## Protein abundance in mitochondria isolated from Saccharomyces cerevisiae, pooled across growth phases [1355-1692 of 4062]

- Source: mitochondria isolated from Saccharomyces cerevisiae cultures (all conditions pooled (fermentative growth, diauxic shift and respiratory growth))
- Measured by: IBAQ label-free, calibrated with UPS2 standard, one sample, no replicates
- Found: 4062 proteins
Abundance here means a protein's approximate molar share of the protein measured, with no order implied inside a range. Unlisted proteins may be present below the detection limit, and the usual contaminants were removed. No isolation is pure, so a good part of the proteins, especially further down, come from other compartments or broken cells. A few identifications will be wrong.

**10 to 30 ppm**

| gene name | description | annotated in |
| --- | --- | --- |
| AAP1 | Alanine/arginine aminopeptidase |  |
| ADE8 | Phosphoribosylglycinamide formyltransferase |  |
| ADH4 | Alcohol dehydrogenase 4 | mitochondrion |
| ADP1 | Probable ATP-dependent permease | endoplasmic reticulum |
| AEP2 | ATPase expression protein 2, mitochondrial | mitochondrion |
| AI4 | Intron-encoded DNA endonuclease aI4 | mitochondrion |
| AIM22 | Putative lipoate-protein ligase A |  |
| AIM23 | Altered inheritance of mitochondria protein 23, mitochondrial | mitochondrion |
| AIM6 | Altered inheritance of mitochondria protein 6 |  |
| ALE1 | Lysophospholipid acyltransferase | endoplasmic reticulum |
| ALG11 | GDP-Man:Man(3)GlcNAc(2)-PP-Dol alpha-1,2-mannosyltransferase | endoplasmic reticulum |
| ALG5 | Dolichyl-phosphate beta-glucosyltransferase | endoplasmic reticulum |
| AMS1 | Alpha-mannosidase | vacuole |
| APL2 | AP-1 complex subunit beta-1 | cell membrane and membrane |
| APN1 | Apurinic-apyrimidinic endonuclease 1 | nucleus |
| ARA1 | D-arabinose dehydrogenase [NAD(P)+] heavy chain | cytoplasm |
| ARF3 | ADP-ribosylation factor 3 | Golgi |
| ARG2 | Amino-acid acetyltransferase, mitochondrial | mitochondrion |
| ARP7 | Actin-related protein 7 | nucleus |
| ARP9 | Actin-like protein ARP9 | nucleus |
| ARX1 | Probable metalloprotease ARX1 | cytoplasm and nucleus |
| ASP1 | L-asparaginase 1 | cytoplasm |
| AST2 | Protein AST2 |  |
| ATF2 | Alcohol O-acetyltransferase 2 | lipid droplet and endoplasmic reticulum |
| ATG21 | Autophagy-related protein 21 | cytoplasm and vacuole |
| AVT1 | Vacuolar amino acid transporter 1 | vacuole |
| BDF1 | Bromodomain-containing factor 1 | nucleus |
| BDH1 | (R,R)-butanediol dehydrogenase | cytoplasm |
| BIG1 | Protein BIG1 | endoplasmic reticulum |
| BZZ1 | Protein BZZ1 | cytoplasm and cytoskeleton |
| CAB5 | Dephospho-CoA kinase CAB5 | endoplasmic reticulum and mitochondrion |
| CAP1 | F-actin-capping protein subunit alpha | cytoplasm and cytoskeleton |
| CAT5 | 5-demethoxyubiquinone hydroxylase, mitochondrial | mitochondrion |
| CBF1 | Centromere-binding protein 1 | nucleus and mitochondrion |
| CBT1 | Cytochrome b termination protein 1 | mitochondrion |
| CCT6 | T-complex protein 1 subunit zeta | cytoplasm |
| CDC11 | Cell division control protein 11 | membrane and bud neck |
| CDC31 | Cell division control protein 31 | nucleus and cytoplasm |
| CDC37 | Hsp90 co-chaperone Cdc37 | cytoplasm |
| CDC39 | General negative regulator of transcription subunit 1 | cytoplasm and nucleus |
| CHD1 | Chromo domain-containing protein 1 | nucleus |
| CKB2 | Casein kinase II subunit beta' |  |
| CLD1 | Cardiolipin-specific deacylase 1, mitochondrial | mitochondrion |
| CMK2 | Calcium/calmodulin-dependent protein kinase II |  |
| COQ3 | Ubiquinone biosynthesis O-methyltransferase, mitochondrial | mitochondrion |
| COQ4 | Ubiquinone biosynthesis protein COQ4, mitochondrial | mitochondrion |
| COX10 | Protoheme IX farnesyltransferase, mitochondrial | mitochondrion |
| COX19 | Cytochrome c oxidase assembly protein COX19 | cytoplasm and mitochondrion |
| CPA1 | Carbamoyl phosphate synthase arginine-specific small chain | cytoplasm |
| CST26 | 2-acyl-1-lysophosphatidylinositol acyltransferase | lipid droplet |
| CUB1 | Cu(2+) suppressing and bleomycin sensitive protein 1 | cytoplasm and nucleus |
| CUE5 | Ubiquitin-binding protein CUE5 | cytoplasm |
| DAK1 | Dihydroxyacetone kinase 1 |  |
| DBP2 | ATP-dependent RNA helicase DBP2 | cytoplasm and nucleus |
| DBP5 | ATP-dependent RNA helicase DBP5 | cytoplasm and nucleus |
| DHH1 | ATP-dependent RNA helicase DHH1 | cytoplasm and p-body |
| DJP1 | DnaJ-like protein 1 | cytoplasm |
| DNM1 | Dynamin-related protein DNM1 | mitochondrion |
| DOT5 | Peroxiredoxin DOT5 | nucleus and chromosome |
| DPP1 | Diacylglycerol pyrophosphate phosphatase 1 | vacuole |
| DSK2 | Ubiquitin domain-containing protein DSK2 | nucleus |
| DSS1 | Exoribonuclease II, mitochondrial | mitochondrion |
| DST1 | Transcription elongation factor S-II | nucleus |
| DTD1 | D-aminoacyl-tRNA deacylase | cytoplasm |
| DUT1 | Deoxyuridine 5'-triphosphate nucleotidohydrolase |  |
| DYS1 | Deoxyhypusine synthase |  |
| EBP2 | rRNA-processing protein EBP2 | nucleus and nucleolus |
| ECI1 | 3,2-trans-enoyl-CoA isomerase | peroxisome |
| ECM14 | Inactive metallocarboxypeptidase ECM14 | vacuole and secreted |
| ECM21 | Protein ECM21 | cytoplasm |
| EDC3 | Enhancer of mRNA-decapping protein 3 | cytoplasm and p-body |
| EMI1 | Early meiotic induction protein 1 |  |
| EMP47 | Protein EMP47 | Golgi and endoplasmic reticulum |
| ENB1 | Siderophore iron transporter ENB1 | endosome membrane |
| END3 | Actin cytoskeleton-regulatory complex protein END3 | cell membrane and endosome membrane |
| ENT1 | Epsin-1 | cytoplasm and membrane |
| ENT2 | Epsin-2 | cytoplasm and membrane |
| ENV10 | SRP-independent targeting protein 2 | endoplasmic reticulum |
| ERJ5 | ER-localized J domain-containing protein 5 | endoplasmic reticulum |
| ERP3 | Protein ERP3 | endoplasmic reticulum |
| ERV46 | ER-derived vesicles protein ERV46 | endoplasmic reticulum and Golgi |
| EUG1 | Protein disulfide-isomerase EUG1 | endoplasmic reticulum |
| FCY1 | Cytosine deaminase | cytoplasm and nucleus |
| FLC3 | Putative flavin carrier protein 3 | endoplasmic reticulum |
| FLX1 | Mitochondrial FAD carrier protein FLX1 | mitochondrion |
| FMN1 | Riboflavin kinase | microsome and mitochondrion |
| FMP30 | N-acyl-phosphatidylethanolamine-hydrolyzing phospholipase D, mitochondrial | mitochondrion |
| FMP33 | Mitochondrial membrane protein FMP33 | mitochondrion |
| FOL1 | Folic acid synthesis protein FOL1 | mitochondrion |
| FOL2 | GTP cyclohydrolase 1 |  |
| FPR4 | FK506-binding protein 4 | nucleus |
| FRD1 | Fumarate reductase 1 | cytoplasm |
| FUN12 | Eukaryotic translation initiation factor 5B | cytoplasm |
| FUS3 | Mitogen-activated protein kinase FUS3 | nucleus and cytoplasm |
| GBP2 | Serine/arginine (SR)-type shuttling mRNA binding protein GBP2 | cytoplasm and nucleus |
| GEM1 | Mitochondrial Rho GTPase 1 | mitochondrion |
| GET4 | Golgi to ER traffic protein 4 | cytoplasm |
| GIN4 | Serine/threonine-protein kinase GIN4 | cytoplasm and bud neck |
| GLD1 | Golgi/endosome-localized DSC protein 1 | Golgi and endosome membrane |
| GLN4 | Glutamine--tRNA ligase |  |
| GLO3 | ADP-ribosylation factor GTPase-activating protein GLO3 | Golgi |
| GLT1 | Glutamate synthase [NADH] |  |
| GPH1 | Glycogen phosphorylase | cytoplasm and cytosol |
| GPI12 | N-acetylglucosaminyl-phosphatidylinositol de-N-acetylase | endoplasmic reticulum |
| GTB1 | Glucosidase 2 subunit beta | endoplasmic reticulum |
| GTR2 | GTP-binding protein GTR2 | vacuole |
| HCH1 | Hsp90 co-chaperone HCH1 | cytoplasm and nucleus |
| HEM25 | Mitochondrial glycine transporter | mitochondrion |
| HER2 | Glutamyl-tRNA(Gln) amidotransferase subunit A, mitochondrial | mitochondrion |
| HIS7 | Imidazole glycerol phosphate synthase hisHF |  |
| HLJ1 | Protein HLJ1 |  |
| HMX1 | Heme-binding protein HMX1 | endoplasmic reticulum |
| HNT2 | Bis(5'-adenosyl)-triphosphatase | cytoplasm and nucleus |
| HOC1 | Putative glycosyltransferase HOC1 | Golgi |
| HOS3 | Histone deacetylase HOS3 | nucleus |
| HPT1 | Hypoxanthine-guanine phosphoribosyltransferase | cytoplasm and nucleus |
| HRI1 | Protein HRI1 | cytoplasm and nucleus |
| HSE1 | Class E vacuolar protein-sorting machinery protein HSE1 | endosome membrane |
| IDI1 | Isopentenyl-diphosphate delta-isomerase | cytoplasm |
| IES4 | Ino eighty subunit 4 | nucleus |
| IES5 | Ino eighty subunit 5 | nucleus |
| IMP2' | Sugar utilization regulatory protein IMP2 |  |
| IOC2 | ISWI one complex protein 2 | nucleus |
| IRC19 | Increased recombination centers protein 19 |  |
| IRC24 | Benzil reductase ((S)-benzoin forming) IRC24 |  |
| ISC1 | Inositol phosphosphingolipids phospholipase C | endoplasmic reticulum and mitochondrion |
| IVY1 | Protein IVY1 | vacuole |
| IXR1 | Intrastrand cross-link recognition protein | nucleus |
| KAP95 | Importin subunit beta-1 | cytoplasm and nucleus |
| KRE33 | RNA cytidine acetyltransferase | nucleus and nucleolus |
| KRE6 | Beta-glucan synthesis-associated protein KRE6 | Golgi |
| LAG1 | Ceramide synthase LAG1 | endoplasmic reticulum |
| LAM6 | Membrane-anchored lipid-binding protein LAM6 | endoplasmic reticulum |
| LAS17 | Proline-rich protein LAS17 |  |
| LCB4 | Sphingoid long chain base kinase 4 | cell membrane and endoplasmic reticulum |
| LEM3 | Phospholipid-transporting ATPase accessory subunit LEM3 | cell membrane |
| LEU5 | Mitochondrial carrier protein LEU5 | mitochondrion |
| LHP1 | La protein homolog | nucleus |
| LIP2 | Octanoyltransferase, mitochondrial | mitochondrion |
| LPL1 | Lipid droplet phospholipase 1 | lipid droplet and membrane |
| LSB5 | LAS seventeen-binding protein 5 | cytoplasm and cell cortex |
| LSM12 | Protein LSM12 | cytoplasm and nucleus |
| LSM5 | LSM complex subunit LSM5 | nucleus and nucleolus |
| MAK16 | Protein MAK16 | nucleus |
| MAP1 | Methionine aminopeptidase 1 | cytoplasm |
| MCD4 | GPI ethanolamine phosphate transferase 1 | endoplasmic reticulum and Golgi |
| MDG1 | Signal transduction protein MDG1 | cell membrane |
| MDJ2 | Mitochondrial DnaJ homolog 2 | mitochondrion |
| MDM10 | Mitochondrial distribution and morphology protein 10 | mitochondrion |
| MDM34 | Mitochondrial distribution and morphology protein 34 | mitochondrion |
| MES1 | Methionine--tRNA ligase, cytoplasmic | cytoplasm |
| MET7 | Folylpolyglutamate synthase | mitochondrion and cytoplasm |
| MMT2 | Mitochondrial metal transporter 2 | mitochondrion |
| MNN11 | Probable alpha-1,6-mannosyltransferase MNN11 | Golgi |
| MNN9 | Mannan polymerase complexes subunit MNN9 | endoplasmic reticulum and Golgi |
| MRS1 | Mitochondrial RNA-splicing protein MRS1 | mitochondrion |
| MRX3 | MIOREX complex component 3 | mitochondrion |
| MRX4 | MIOREX complex component 4 | mitochondrion |
| MSB1 | Morphogenesis-related protein MSB1 |  |
| MSE1 | Glutamate--tRNA ligase, mitochondrial | mitochondrion |
| MSM1 | Methionine--tRNA ligase, mitochondrial | mitochondrion |
| MTD1 | Methylenetetrahydrofolate dehydrogenase [NAD(+)] | cytoplasm and nucleus |
| MTG1 | Mitochondrial GTPase 1 | mitochondrion |
| MTG2 | GTPase MTG2, mitochondrial | mitochondrion |
| MTM1 | Mitochondrial carrier protein MTM1 | mitochondrion |
| MVP1 | Sorting nexin MVP1 | cytoplasm and endosome membrane |
| NCB2 | Negative cofactor 2 complex subunit beta | nucleus |
| NEW1 | [NU+] prion formation protein 1 | cytoplasm and nucleus |
| NOC2 | Nucleolar complex protein 2 | nucleus and nucleolus |
| NOG1 | Nucleolar GTP-binding protein 1 | nucleus and nucleolus |
| NOP12 | Nucleolar protein 12 | nucleus and nucleolus |
| NOP13 | Nucleolar protein 13 | nucleus and nucleolus |
| NOP2 | 25S rRNA (cytosine(2870)-C(5))-methyltransferase | nucleus and nucleolus |
| NPT1 | Nicotinate phosphoribosyltransferase | cytoplasm and nucleus |
| NSG1 | Protein NSG1 | endoplasmic reticulum |
| NUG1 | Nuclear GTP-binding protein NUG1 | nucleus |
| NUP116 | Nucleoporin NUP116/NSP116 | nucleus and nuclear pore complex |
| NUP133 | Nucleoporin NUP133 | nucleus and nuclear pore complex |
| NUP145 | Nucleoporin NUP145 | nucleus and nuclear pore complex |
| NUP157 | Nucleoporin NUP157 | nucleus and nuclear pore complex |
| NUP170 | Nucleoporin NUP170 | nucleus and nuclear pore complex |
| NUP188 | Nucleoporin NUP188 | nucleus and nuclear pore complex |
| NUP192 | Nucleoporin NUP192 | nucleus and nuclear pore complex |
| NUP82 | Nucleoporin NUP82 | nucleus and nuclear pore complex |
| NUP84 | Nucleoporin NUP84 | nucleus and nuclear pore complex |
| NVJ2 | Nucleus-vacuole junction protein 2 | endoplasmic reticulum and nucleus |
| NYV1 | Vacuolar v-SNARE NYV1 | vacuole |
| OPI1 | Transcriptional repressor OPI1 | endoplasmic reticulum and nucleus |
| OSH2 | Oxysterol-binding protein homolog 2 | cell membrane and endoplasmic reticulum |
| PAM1 | Protein PAM1 |  |
| PCP1 | Rhomboid protein 1, mitochondrial | mitochondrion |
| PDX3 | Pyridoxamine 5'-phosphate oxidase | mitochondrion |
| PEP5 | E3 ubiquitin-protein ligase PEP5 | vacuole |
| PER33 | Pore and endoplasmic reticulum protein of 33 kDa | endoplasmic reticulum and nucleus |
| PET8 | Putative mitochondrial carrier protein PET8 | mitochondrion |
| PEX13 | Peroxisomal membrane protein PEX13 | peroxisome |
| PEX3 | Peroxisomal biogenesis factor 3 | peroxisome |
| PEX30 | Peroxisomal membrane protein PEX30 | peroxisome |
| PFF1 | Vacuolar membrane protease | vacuole |
| PGM1 | Phosphoglucomutase 1 | cytoplasm |
| PKP2 | [Pyruvate dehydrogenase (acetyl-transferring)] kinase 2, mitochondrial | mitochondrion |
| POL30 | Proliferating cell nuclear antigen | nucleus |
| PRE10 | Probable proteasome subunit alpha type-7 | cytoplasm and nucleus |
| PRE4 | Proteasome subunit beta type-7 | cytoplasm and nucleus |
| PRM8 | Pheromone-regulated membrane protein 8 | membrane and endoplasmic reticulum |
| PRO2 | Gamma-glutamyl phosphate reductase |  |
| PRP43 | Pre-mRNA-splicing factor ATP-dependent RNA helicase PRP43 | nucleus |
| PRS3 | Ribose-phosphate pyrophosphokinase 3 | cytoplasm |
| PRS5 | Ribose-phosphate pyrophosphokinase 5 | cytoplasm |
| PRT1 | Eukaryotic translation initiation factor 3 subunit B | cytoplasm |
| PTC2 | Protein phosphatase 2C homolog 2 | nucleus and cytoplasm |
| PTC4 | Protein phosphatase 2C homolog 4 |  |
| PTC5 | [Pyruvate dehydrogenase [acetyl-transferring]]-phosphatase 1, mitochondrial | mitochondrion |
| PUF3 | mRNA-binding protein PUF3 | mitochondrion and cytoplasm |
| PUF6 | Pumilio homology domain family member 6 | bud tip and nucleus |
| PUT1 | Proline dehydrogenase, mitochondrial | mitochondrion |
| PWP1 | Periodic tryptophan protein 1 |  |
| RAD61 | Protein RAD61 | nucleus |
| RAD7 | DNA repair protein RAD7 |  |
| RAF1 | Trans-acting factor D |  |
| RAX2 | Bud site selection protein RAX2 | cell membrane and bud neck |
| RCK2 | Serine/threonine-protein kinase RCK2 | cytoplasm |
| REB1 | DNA-binding protein REB1 | nucleus |
| REP1 | Partitioning protein REP1 | nucleus |
| REP2 | Partitioning protein REP2 | nucleus |
| RFA2 | Replication factor A protein 2 | nucleus |
| RFA3 | Replication factor A protein 3 | nucleus |
| RGD1 | RHO GTPase-activating protein RGD1 | cytoplasm |
| RGI1 | Respiratory growth induced protein 1 | cell membrane |
| RIB3 | 3,4-dihydroxy-2-butanone 4-phosphate synthase | cytoplasm and nucleus |
| RIB4 | 6,7-dimethyl-8-ribityllumazine synthase | mitochondrion |
| RLP24 | Ribosome biogenesis protein RLP24 | cytoplasm and nucleus |
| RLP7 | Ribosome biogenesis protein RLP7 | nucleus and nucleolus |
| RNR1 | Ribonucleoside-diphosphate reductase large chain 1 | cytoplasm |
| RNR2 | Ribonucleoside-diphosphate reductase small chain 1 | nucleus |
| RPA43 | DNA-directed RNA polymerase I subunit RPA43 | nucleus and nucleolus |
| RPM2 | Ribonuclease P protein component, mitochondrial | mitochondrion |
| RPN10 | 26S proteasome regulatory subunit RPN10 |  |
| RPN12 | 26S proteasome regulatory subunit RPN12 |  |
| RPN13 | 26S proteasome regulatory subunit RPN13 | cytoplasm and nucleus |
| RPN3 | 26S proteasome regulatory subunit RPN3 |  |
| RPT5 | 26S proteasome regulatory subunit 6A | cytoplasm and nucleus |
| RSC2 | Chromatin structure-remodeling complex subunit RSC2 | nucleus |
| SAM3 | S-adenosylmethionine permease SAM3 | membrane and endoplasmic reticulum |
| SBA1 | Co-chaperone protein SBA1 |  |
| SCS7 | Ceramide very long chain fatty acid hydroxylase SCS7 | endoplasmic reticulum |
| SDH6 | Succinate dehydrogenase assembly factor 1, mitochondrial | mitochondrion |
| SDH8 | Succinate dehydrogenase assembly factor 4, mitochondrial | mitochondrion |
| SDS22 | Protein phosphatase 1 regulatory subunit SDS22 | nucleus |
| SDS24 | Protein SDS24 | cytoplasm |
| SEC12 | Guanine nucleotide-exchange factor SEC12 | endoplasmic reticulum and Golgi |
| SEC31 | Protein transport protein SEC31 | cytoplasmic vesicle and copii-coated vesicle membrane |
| SEC66 | Translocation protein SEC66 | endoplasmic reticulum |
| SFB3 | SED5-binding protein 3 | cytoplasm and Golgi |
| SLA1 | Actin cytoskeleton-regulatory complex protein SLA1 | nucleus and cell membrane |
| SLA2 | Protein SLA2 | cell membrane and cytoplasm |
| SLM3 | Mitochondrial tRNA-specific 2-thiouridylase 1 | mitochondrion |
| SLY1 | Protein SLY1 | cytoplasm and membrane |
| SNA4 | Protein SNA4 | vacuole |
| SNC2 | Synaptobrevin homolog 2 | endomembrane system |
| SNZ3 | Probable pyridoxal 5'-phosphate synthase subunit SNZ3 |  |
| SPC1 | Signal peptidase complex subunit 1 | endoplasmic reticulum |
| SPC110 | Spindle pole body component 110 | nucleus and cytoplasm |
| SPE3 | Spermidine synthase SPE3 |  |
| SPS19 | Peroxisomal 2,4-dienoyl-CoA reductase SPS19 [(3E)-enoyl-CoA-producing] | peroxisome |
| SPT15 | TATA-box-binding protein | nucleus |
| SRM1 | Guanine nucleotide exchange factor SRM1 | nucleus |
| SRP68 | Signal recognition particle subunit SRP68 | cytoplasm and nucleus |
| SRV2 | Adenylyl cyclase-associated protein | cytoplasm and cytoskeleton |
| SSM4 | ERAD-associated E3 ubiquitin-protein ligase DOA10 | endoplasmic reticulum and nucleus |
| SSP120 | Protein SSP120 |  |
| STE23 | A-factor-processing enzyme | membrane |
| STH1 | Nuclear protein STH1/NPS1 | nucleus |
| STT4 | Phosphatidylinositol 4-kinase STT4 |  |
| STV1 | V-type proton ATPase subunit a, Golgi isoform | endosome membrane and Golgi |
| SUI1 | Eukaryotic translation initiation factor eIF-1 |  |
| TAF12 | SAGA complex/transcription factor TFIID complex subunit TAF12 | nucleus |
| TAM41 | Phosphatidate cytidylyltransferase, mitochondrial | mitochondrion |
| TAZ1 | Tafazzin | mitochondrion |
| TGL2 | Triacylglycerol lipase 2 | mitochondrion |
| TIF34 | Eukaryotic translation initiation factor 3 subunit I | cytoplasm |
| TIF6 | Eukaryotic translation initiation factor 6 | cytoplasm and nucleus |
| TIP20 | Protein transport protein TIP20 | endoplasmic reticulum |
| TMA20 | Translation machinery-associated protein 20 | cytoplasm |
| TOA2 | Transcription initiation factor IIA subunit 2 | cytoplasm and nucleus |
| TOP1 | DNA topoisomerase 1 | nucleus and nucleolus |
| TOP2 | DNA topoisomerase 2 | nucleus |
| TOS1 | Probable circularly permuted 1,3-beta-glucanase TOS1 | secreted and cell wall |
| TPD3 | Protein phosphatase PP2A regulatory subunit A |  |
| TPK2 | cAMP-dependent protein kinase type 2 |  |
| TPO2 | Polyamine transporter 2 | cell membrane |
| TRP3 | Multifunctional tryptophan biosynthesis protein |  |
| TRP4 | Anthranilate phosphoribosyltransferase |  |
| TY1B-NL2 | Transposon Ty1-NL2 Gag-Pol polyprotein | cytoplasm and nucleus |
| TYW1 | S-adenosyl-L-methionine-dependent tRNA 4-demethylwyosine synthase | endoplasmic reticulum |
| UBC9 | SUMO-conjugating enzyme UBC9 | nucleus |
| UBP16 | Ubiquitin carboxyl-terminal hydrolase 16 |  |
| URA6 | Uridylate kinase | cytoplasm and nucleus |
| VAC14 | Vacuole morphology and inheritance protein 14 | vacuole |
| VBA1 | Vacuolar basic amino acid transporter 1 | vacuole |
| VCX1 | Vacuolar calcium ion transporter | vacuole |
| VIP1 | Inositol hexakisphosphate and diphosphoinositol-pentakisphosphate kinase | cytoplasm and cytoskeleton |
| VMA22 | Vacuolar ATPase assembly protein VMA22 |  |
| VMA8 | V-type proton ATPase subunit D | vacuole |
| VPS24 | Vacuolar protein-sorting-associated protein 24 | endosome membrane and endomembrane system |
| VPS30 | Vacuolar protein sorting-associated protein 30 | endosome membrane and vacuole |
| VPS74 | Vacuolar protein sorting-associated protein 74 | Golgi |
| VSB1 | Vacuolar basic amino acid transporter VSB1 | vacuole |
| VTC3 | Vacuolar transporter chaperone 3 complex subunit 3 | vacuole and cytoplasm |
| VTC5 | Vacuole transporter chaperone complex subunit 5 | vacuole |
| WHI2 | Growth regulation protein |  |
| YAT2 | Carnitine O-acetyltransferase YAT2 | cytoplasm |
| YCT1 | High affinity cysteine transporter | cell membrane and endoplasmic reticulum |
| YDL183C | Uncharacterized protein YDL183C |  |
| YDR286C | Glutaredoxin-like protein YDR286C |  |
| YER156C | MYG1 protein YER156C |  |
| YGR054W | Eukaryotic translation initiation factor 2A |  |
| YIL077C | PUP1 protein homolog | mitochondrion |
| YIM1 | Protein YIM1 | lipid droplet and mitochondrion |
| YJR124C | Uncharacterized membrane protein YJR124C | membrane |
| YKL091C | CRAL-TRIO domain-containing protein YKL091C |  |
| YKL187C | Uncharacterized protein YKL187C | mitochondrion |
| YKR018C | IML2-like protein YKR018C | cytoplasm and nucleus |
| YLF2 | Obg-like ATPase homolog | mitochondrion |
| YLR179C | Uncharacterized protein YLR179C |  |
| YLR225C | Uncharacterized SVF1-like protein YLR225C | cytoplasm |
| YLR283W | Uncharacterized protein YLR283W, mitochondrial | mitochondrion |
| YML131W | Uncharacterized membrane protein YML131W | membrane |
| YMR315W | Uncharacterized protein YMR315W |  |
| YNL115C | Uncharacterized vacuolar membrane protein YNL115C | vacuole |
| YNL208W | Uncharacterized protein YNL208W | mitochondrion |
| YOR022C | Probable phospholipase YOR022C, mitochondrial | mitochondrion |
| YOR1 | Oligomycin resistance ATP-dependent permease YOR1 | cell membrane |
| YOS9 | Protein OS-9 homolog | endoplasmic reticulum |
| YPK1 | Serine/threonine-protein kinase YPK1 | cytoplasm and cell membrane |
| YPL107W | UPF0651 protein YPL107W, mitochondrial | mitochondrion |
| YPL109C | ABC1 family protein YPL109C, mitochondrial | mitochondrion |
| YVC1 | Calcium channel YVC1 | vacuole |